**RPL18B (Large ribosomal subunit protein eL18B), Saccharomyces cerevisiae**

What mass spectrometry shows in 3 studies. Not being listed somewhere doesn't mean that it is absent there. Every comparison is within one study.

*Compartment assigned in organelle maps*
ribosome | yeast cells

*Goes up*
Saccharomyces cerevisiae bioethanol strain Ethanol Red grown in anaerobic glucose-limited chemostats | 12 °C vs 30 °C | 5.6-fold (n=3)

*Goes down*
Saccharomyces cerevisiae BY4741 cells grown in YPD | 41°C for 4 h vs 25°C, in wild-type | 1.5-fold (n=3)